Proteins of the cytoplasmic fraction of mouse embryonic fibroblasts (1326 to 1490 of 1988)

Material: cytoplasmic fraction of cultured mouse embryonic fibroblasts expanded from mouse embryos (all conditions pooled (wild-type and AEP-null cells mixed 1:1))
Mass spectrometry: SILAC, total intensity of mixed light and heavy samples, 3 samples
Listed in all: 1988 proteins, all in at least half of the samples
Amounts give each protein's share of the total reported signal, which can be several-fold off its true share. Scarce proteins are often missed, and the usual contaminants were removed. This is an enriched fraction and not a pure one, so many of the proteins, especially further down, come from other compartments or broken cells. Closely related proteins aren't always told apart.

Ubxn6, UBX domain-containing protein 6	13 ppm, known location: cytoplasm and cytosol
Ube2r2, Ubiquitin-conjugating enzyme E2 R2	13 ppm
Ppp2r5e, Serine/threonine-protein phosphatase 2A 56 kDa regulatory subunit epsilon isoform	13 ppm, known location: cytoplasm
Tcea1, Transcription elongation factor A protein 1	13 ppm, detected in 2 of 3, known location: nucleus
Ubqln4, Ubiquilin-4	13 ppm, known location: nucleus and cytoplasm
Osgep, tRNA N6-adenosine threonylcarbamoyltransferase	13 ppm, known location: cytoplasm and nucleus
Lrrc20, Leucine-rich repeat-containing protein 20	13 ppm
Mindy3, Ubiquitin carboxyl-terminal hydrolase MINDY-3	13 ppm, known location: nucleus
Rab31, Ras-related protein Rab-31	13 ppm, known location: early endosome and Golgi
Hmga1, High mobility group protein HMG-I/HMG-Y	13 ppm, known location: nucleus and chromosome
Mcm7, DNA replication licensing factor MCM7	13 ppm, detected in 2 of 3, known location: nucleus and chromosome
Ddx3y, ATP-dependent RNA helicase DDX3Y	13 ppm, known location: cytoplasm and nucleus
Pfdn6, Prefoldin subunit 6	13 ppm
Ctbp2, C-terminal-binding protein 2	13 ppm, detected in 2 of 3, known location: nucleus and synapse
Ntan1, Protein N-terminal asparagine amidohydrolase	13 ppm, known location: cytoplasm
Ppp1r12a, Protein phosphatase 1 regulatory subunit 12A	13 ppm, detected in 2 of 3, known location: cytoplasm and cytoskeleton
Pdcd5, Programmed cell death protein 5	13 ppm
Pus7, Pseudouridylate synthase 7 homolog	13 ppm, known location: nucleus
Ublcp1, Ubiquitin-like domain-containing CTD phosphatase 1	13 ppm, known location: nucleus
Atg3, Ubiquitin-like-conjugating enzyme ATG3	13 ppm, known location: cytoplasm
Eif2b1, Translation initiation factor eIF2B subunit alpha	12 ppm, known location: cytoplasm and cytosol
Paox, Peroxisomal N(1)-acetyl-spermine/spermidine oxidase	12 ppm, detected in 2 of 3, known location: peroxisome and cytoplasm
Eif1a, Eukaryotic translation initiation factor 1A	12 ppm, known location: cytoplasm
Kif3b, Kinesin-like protein KIF3B	12 ppm, known location: cytoplasm and cytoskeleton
Arl1, ADP-ribosylation factor-like protein 1	12 ppm, known location: Golgi and membrane
Wdr12, Ribosome biogenesis protein WDR12	12 ppm, known location: nucleus and nucleolus
Ppil1, Peptidyl-prolyl cis-trans isomerase-like 1	12 ppm, known location: nucleus
Nsun2, RNA cytosine C(5)-methyltransferase NSUN2	12 ppm, known location: nucleus and nucleolus
Rraga, Ras-related GTP-binding protein A	12 ppm, known location: cytoplasm and nucleus
Snx18, Sorting nexin-18	12 ppm, known location: endomembrane system and endosome membrane
Ggps1, Geranylgeranyl pyrophosphate synthase	12 ppm, known location: cytoplasm and perinuclear region
Pmvk, Phosphomevalonate kinase	12 ppm, known location: cytoplasm and cytosol
Parp3, Protein mono-ADP-ribosyltransferase PARP3	12 ppm, known location: nucleus and chromosome
Dlgap4, Disks large-associated protein 4	12 ppm, known location: membrane
Trip10, Cdc42-interacting protein 4	12 ppm, known location: cytoplasm and cytoskeleton
Aldh1a2, Retinal dehydrogenase 2	12 ppm, detected in 2 of 3, known location: cytoplasm
Ppih, Peptidyl-prolyl cis-trans isomerase H	12 ppm, known location: nucleus and cytoplasm
Pank2, Pantothenate kinase 2, mitochondrial	12 ppm, detected in 2 of 3, known location: cytoplasm and cytosol
Nono, Non-POU domain-containing octamer-binding protein	12 ppm, detected in 2 of 3, known location: nucleus and nucleolus
Psmd10, 26S proteasome non-ATPase regulatory subunit 10	12 ppm, known location: cytoplasm and nucleus
Nck1, SH2/SH3 adapter protein Nck1	12 ppm, detected in 2 of 3, known location: cytoplasm and endoplasmic reticulum
Pofut2, GDP-fucose protein O-fucosyltransferase 2	12 ppm, known location: endoplasmic reticulum and Golgi
Vps28, Vacuolar protein sorting-associated protein 28 homolog	12 ppm, known location: cell membrane and late endosome membrane
Cdk6, Cyclin-dependent kinase 6	12 ppm, known location: cytoplasm and nucleus
Kif1a, Kinesin-like protein KIF1A	12 ppm, known location: cytoplasm and cytoskeleton
Lgals3, Galectin-3	12 ppm, known location: cytoplasm and nucleus
Eif2s3y, Eukaryotic translation initiation factor 2 subunit 3, Y-linked	12 ppm
Psme3, Proteasome activator complex subunit 3	12 ppm, known location: nucleus and cytoplasm
Ephx2, Bifunctional epoxide hydrolase 2	12 ppm, detected in 2 of 3, known location: cytoplasm and peroxisome
Map1lc3a, Microtubule-associated protein 1 light chain 3 alpha	12 ppm, known location: endomembrane system and cytoplasmic vesicle
Stxbp1, Syntaxin-binding protein 1	12 ppm, detected in 2 of 3, known location: cytoplasm and cytosol
Ubl4a, Ubiquitin-like protein 4A	12 ppm, known location: cytoplasm and cytosol
Stk39, STE20/SPS1-related proline-alanine-rich protein kinase	11 ppm, known location: cytoplasm and nucleus
Atp6v1g1, V-type proton ATPase subunit G 1	11 ppm, known location: apical cell membrane
Kctd17, Potassium channel tetramerisation domain containing 17	11 ppm
Sf3b3, Splicing factor 3B subunit 3	11 ppm, detected in 2 of 3, known location: nucleus
Glb1, Beta-galactosidase	11 ppm, known location: lysosome
Lsm2, U6 snRNA-associated Sm-like protein LSm2	11 ppm, known location: nucleus
Gbp2, Guanylate-binding protein 2	11 ppm, known location: cytoplasmic vesicle membrane and Golgi
Stmn2, Stathmin-2	11 ppm, known location: cytoplasm and perinuclear region
Nherf1, Na(+)/H(+) exchange regulatory cofactor NHE-RF1	11 ppm, known location: cytoplasm and apical cell membrane
Cfap36, Cilia- and flagella-associated protein 36	11 ppm, known location: nucleus and cytoplasm
Srp19, Signal recognition particle 19 kDa protein	11 ppm, known location: cytoplasm and nucleus
Ptms, Parathymosin	11 ppm
Hddc2, 5'-deoxynucleotidase HDDC2	11 ppm
Arhgef2, Rho guanine nucleotide exchange factor 2	11 ppm, known location: cytoplasm and cytoskeleton
Ipo8, Importin-8	11 ppm, known location: cytoplasm and nucleus
Cul2, Cullin-2	11 ppm, detected in 2 of 3, known location: nucleus
Klhdc4, Kelch domain-containing protein 4	11 ppm, detected in 2 of 3
Relch, RAB11-binding protein RELCH	11 ppm, known location: recycling endosome and Golgi
Eef1akmt2, EEF1A lysine methyltransferase 2	11 ppm, known location: cytoplasm and nucleus
Ncs1, Neuronal calcium sensor 1	11 ppm, known location: Golgi and postsynaptic density
Rabgap1, Rab GTPase-activating protein 1	11 ppm, detected in 2 of 3, known location: cytoplasm and cytosol
Npepl1, Probable aminopeptidase NPEPL1	11 ppm
Wasf2, Actin-binding protein WASF2	11 ppm, detected in 2 of 3, known location: cytoplasm and cytoskeleton
Tbc1d13, TBC1 domain family member 13	11 ppm, known location: membrane and cytoplasm
Trmt112, Multifunctional methyltransferase subunit TRM112-like protein	11 ppm, known location: nucleus and nucleoplasm
Acbd3, Golgi resident protein GCP60	11 ppm, known location: Golgi and mitochondrion
Hnrnph1, Heterogeneous nuclear ribonucleoprotein H	11 ppm, known location: nucleus and nucleoplasm
Rragc, Ras-related GTP-binding protein C	11 ppm, known location: cytoplasm and nucleus
Hnrnpa0, Heterogeneous nuclear ribonucleoprotein A0	11 ppm, known location: nucleus
Vps36, Vacuolar protein-sorting-associated protein 36	10 ppm, known location: cytoplasm and endosome
Necap1, Adaptin ear-binding coat-associated protein 1	10 ppm, known location: cytoplasmic vesicle and clathrin-coated vesicle membrane
S100a13, Protein S100-A13	10 ppm, known location: cytoplasm and secreted
Cavin3, Caveolae-associated protein 3	10 ppm, detected in 2 of 3, known location: cytoplasm and cytosol
Ythdf2, YTH domain-containing family protein 2	10 ppm, detected in 2 of 3, known location: cytoplasm and cytosol
Prkcd, Protein kinase C delta type	10 ppm, detected in 2 of 3, known location: cytoplasm and perinuclear region
Epdr1, Mammalian ependymin-related protein 1	10 ppm, known location: lysosome and secreted
Glrx, Glutaredoxin-1	10 ppm, known location: cytoplasm
Ufd1, Ubiquitin recognition factor in ER-associated degradation protein 1	10 ppm, detected in 2 of 3, known location: nucleus and cytoplasm
Fkbp5, Peptidyl-prolyl cis-trans isomerase FKBP5	10 ppm, known location: cytoplasm and nucleus
Gsk3b, Glycogen synthase kinase-3 beta	10 ppm, known location: cytoplasm and nucleus
Trmt5, tRNA (guanine(37)-N(1))-methyltransferase	10 ppm, known location: mitochondrion and nucleus
Chmp1a, Charged multivesicular body protein 1a	10 ppm, known location: cytoplasm and endosome membrane
Ap2s1, AP-2 complex subunit sigma	10 ppm, known location: cell membrane and membrane
Unc119, Protein unc-119 homolog A	9.9 ppm, known location: cytoplasm and cytoskeleton
Atg7, Ubiquitin-like modifier-activating enzyme ATG7	9.9 ppm, known location: cytoplasm and preautophagosomal structure
Nudt4, Diphosphoinositol polyphosphate phosphohydrolase 2	9.9 ppm, known location: cytoplasm
Map7d1, MAP7 domain-containing protein 1	9.8 ppm, known location: cytoplasm and cytoskeleton
Dnajc8, DnaJ homolog subfamily C member 8	9.8 ppm, known location: nucleus
Sra1, Steroid receptor RNA activator 1	9.8 ppm, known location: nucleus and cytoplasm
Sh3gl1, Endophilin-A2	9.8 ppm, detected in 2 of 3, known location: cytoplasm and early endosome membrane
Coro7, Coronin-7	9.7 ppm, known location: Golgi and cytoplasmic vesicle
Cnbp, CCHC-type zinc finger nucleic acid binding protein	9.7 ppm, known location: nucleus and cytoplasm
Nudt9, ADP-ribose pyrophosphatase, mitochondrial	9.7 ppm, known location: mitochondrion
Chmp7, Charged multivesicular body protein 7	9.6 ppm, known location: cytoplasm and nucleus
Mpp1, 55 kDa erythrocyte membrane protein	9.6 ppm, known location: cell membrane and cell projection
Ttc38, Tetratricopeptide repeat protein 38	9.5 ppm
Cpne2, Copine-2	9.5 ppm, known location: cytoplasm and nucleus
Serpinb9, Leukocyte elastase inhibitor	9.5 ppm
Kras/Hras, GTPase KRas	9.4 ppm, known location: cell membrane and endomembrane system
Gatd1, Glutamine amidotransferase-like class 1 domain-containing protein 1	9.4 ppm, known location: secreted and early endosome
Myadm, Myeloid-associated differentiation marker	9.4 ppm, known location: membrane
Gstz1, Maleylacetoacetate isomerase	9.4 ppm, known location: cytoplasm
Pde6d, Retinal rod rhodopsin-sensitive cGMP 3',5'-cyclic phosphodiesterase subunit delta	9.4 ppm, known location: cytoplasm and cytosol
Edf1, Endothelial differentiation-related factor 1	9.3 ppm, known location: cytoplasm and nucleus
Dazap1, DAZ-associated protein 1	9.3 ppm, known location: cytoplasm and nucleus
Psmf1, Proteasome inhibitor PI31 subunit	9.3 ppm, known location: cytoplasm and endoplasmic reticulum
Tcaf2, TRPM8 channel-associated factor 2	9.3 ppm, detected in 2 of 3, known location: cell membrane
Dnph1, 5-hydroxymethyl-dUMP N-hydrolase	9.3 ppm, known location: cytoplasm and nucleus
Get4, Golgi to ER traffic protein 4 homolog	9.3 ppm, known location: cytoplasm and cytosol
Myd88, Myeloid differentiation primary response protein MyD88	9.2 ppm, known location: cytoplasm and nucleus
Wdr44, WD repeat-containing protein 44	9.2 ppm, detected in 2 of 3, known location: cytoplasm and cytosol
Dusp9, Dual specificity protein phosphatase	9.2 ppm
Purb, Transcriptional regulator protein Pur-beta	9.2 ppm, known location: nucleus
Camk2g, Calcium/calmodulin-dependent protein kinase type II subunit gamma	9.2 ppm, detected in 2 of 3, known location: sarcoplasmic reticulum membrane
Cdk5, Cyclin-dependent kinase 5	9.1 ppm, known location: nucleus and cytoplasm
Pygm, Glycogen phosphorylase, muscle form	9.1 ppm, detected in 2 of 3
Ercc4, DNA repair endonuclease XPF	9.1 ppm, detected in 2 of 3, known location: nucleus and chromosome
Rps27, Small ribosomal subunit protein eS27	9.1 ppm, known location: cytoplasm and nucleus
Gpx7, Glutathione peroxidase 7	9 ppm, detected in 2 of 3, known location: secreted
Kctd5, BTB/POZ domain-containing protein KCTD5	9 ppm, detected in 2 of 3, known location: cytoplasm and cytosol
Ube2g1, Ubiquitin-conjugating enzyme E2 G1	9 ppm
Dnaaf5, Dynein axonemal assembly factor 5	9 ppm, known location: cytoplasm and cytoplasmic granule
Gabarap/Gabarapl1, Gamma-aminobutyric acid receptor-associated protein	8.9 ppm, known location: cytoplasmic vesicle and autophagosome membrane
Fto, Alpha-ketoglutarate-dependent dioxygenase FTO	8.9 ppm, known location: nucleus and cytoplasm
Slk, STE20-like serine/threonine-protein kinase	8.8 ppm, known location: cytoplasm
Plbd2, Putative phospholipase B-like 2	8.8 ppm, detected in 2 of 3, known location: lysosome
Cul4a, Cullin-4A	8.8 ppm
Hmgb3, High mobility group protein B3	8.8 ppm, known location: nucleus and chromosome
Rras, Ras-related protein R-Ras	8.8 ppm, known location: cell membrane
Srxn1, Sulfiredoxin-1	8.7 ppm, known location: cytoplasm
Dpp8, Dipeptidyl peptidase 8	8.7 ppm, known location: cytoplasm
Dtd1, D-aminoacyl-tRNA deacylase 1	8.7 ppm, known location: nucleus and cytoplasm
Snrpn/Snrpb, Small nuclear ribonucleoprotein-associated protein N	8.6 ppm, known location: nucleus
Gnas, Guanine nucleotide-binding protein G(s) subunit alpha isoforms XLas	8.6 ppm, known location: cell membrane and apical cell membrane
Galk2, N-acetylgalactosamine kinase	8.6 ppm
Pex19, Peroxisomal biogenesis factor 19	8.6 ppm, known location: cytoplasm and peroxisome
Alyref/Alyref2, THO complex subunit 4	8.6 ppm, known location: nucleus and cytoplasm
Ciao1, Probable cytosolic iron-sulfur protein assembly protein CIAO1	8.6 ppm, known location: cytoplasm
Hebp2, Heme-binding protein 2	8.5 ppm, known location: cytoplasm and mitochondrion
Hook3, Protein Hook homolog 3	8.5 ppm, detected in 2 of 3, known location: cytoplasm and cytoskeleton
Rabggtb, Geranylgeranyl transferase type-2 subunit beta	8.5 ppm
Fbxo6, F-box only protein 6	8.5 ppm, known location: cytoplasm
Psmg3, Proteasome assembly chaperone 3	8.5 ppm
Prps1l1, Ribose-phosphate pyrophosphokinase	8.4 ppm
Ampd2, AMP deaminase 2	8.4 ppm
Sec24b, SEC24 homolog B, COPII coat complex component	8.4 ppm, detected in 2 of 3
Elac2, Zinc phosphodiesterase ELAC protein 2	8.3 ppm, known location: mitochondrion and nucleus
Ubap2, Ubiquitin-associated protein 2	8.3 ppm, known location: nucleus and chromosome
Rpl39, Large ribosomal subunit protein eL39	8.3 ppm, known location: cytoplasm
Mvd, Diphosphomevalonate decarboxylase	8.3 ppm, known location: cytoplasm
Rilpl1, RILP-like protein 1	8.3 ppm, known location: cytoplasm and cytosol
Kpna1, Importin subunit alpha-5	8.2 ppm, known location: cytoplasm and nucleus
Pura, Transcriptional activator protein Pur-alpha	8.2 ppm, detected in 2 of 3, known location: nucleus